Title: FLS1 – Flavonol synthase/flavanone 3-hydroxylase in Arabidopsis thaliana

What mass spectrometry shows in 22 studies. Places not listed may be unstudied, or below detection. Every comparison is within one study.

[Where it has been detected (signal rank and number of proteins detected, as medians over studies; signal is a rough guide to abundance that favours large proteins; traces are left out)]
  whole plant — no. 2500 of 7700 (2 studies, 2200 to 2900)
  seedling — no. 2100 of 5000 (11 studies, middle half 1900 to 3100)
  rosette — no. 2000 of 4000 (2 studies, 1300 to 2800)
  root — no. 3100 of 6200 (4 studies, 1400 to 5300)
  seed — no. 3800 of 7800 (1 study)

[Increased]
  24 h high light vs control light, wild type — leaves of five-week-old Arabidopsis thaliana plants — 2.9× (n=3)
  24 h high light vs control light, UPP amiRNA knockdown — leaves of five-week-old Arabidopsis thaliana plants — 3.9× (n=3)
  Cvi-0 vs Col-0, imbibed seeds, monosomal fraction — seeds of Arabidopsis thaliana accession Cvi-0 vs seeds of Arabidopsis thaliana accession Col-0 — 2.3× (n=3)
  Cvi-0 vs Col-0, imbibed seeds, polysomal fraction — seeds of Arabidopsis thaliana accession Cvi-0 vs seeds of Arabidopsis thaliana accession Col-0 — 3.3× (n=3)
  8 h white light vs 0 h (etiolated) — whole seedlings of Arabidopsis thaliana Col-0 grown 3 days in the dark — 4.3× (n=3)
  12 h white light vs 0 h (etiolated) — whole seedlings of Arabidopsis thaliana Col-0 grown 3 days in the dark — 5.7× (n=3)
  24 h white light vs 0 h (etiolated) — whole seedlings of Arabidopsis thaliana Col-0 grown 3 days in the dark — 10× (n=3)
  48 h white light vs 0 h (etiolated) — whole seedlings of Arabidopsis thaliana Col-0 grown 3 days in the dark — 11× (n=3); this study has 2 more such comparisons
  nitrogen starvation vs control with nitrogen — Arabidopsis thaliana Col-0 plants — 2.2× (n=4)

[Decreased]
  pNHP1 line vs wild type — leaves of 28-day-old Arabidopsis thaliana plants — 2× (n=3)
  pNHP2 line vs wild type — leaves of 28-day-old Arabidopsis thaliana plants — 2.5× (n=3)
  imbibed (48 h) vs freshly harvested seeds, polysomal fraction — seeds of Arabidopsis thaliana accession Col-0 — 4.1× (n=3)
  cycloheximide (24 h) vs no cycloheximide (24 h), wild type — 15-day-old Arabidopsis thaliana Col-0 seedlings grown on MS agar with 1% sucrose — 2.5× (n=5)
  var1-1 mutant vs wild type, under cold stress at 12 °C — whole Arabidopsis thaliana plants — 2× (n=3)
  carbon starvation vs control with carbon — Arabidopsis thaliana Col-0 plants — 8.8× (n=4)
  carbon starvation vs control with carbon, in atg5 knockout — Arabidopsis thaliana plants — 2.9× (n=4)
  carbon starvation vs control with carbon, in atg7 knockout — Arabidopsis thaliana plants — 3.3× (n=4)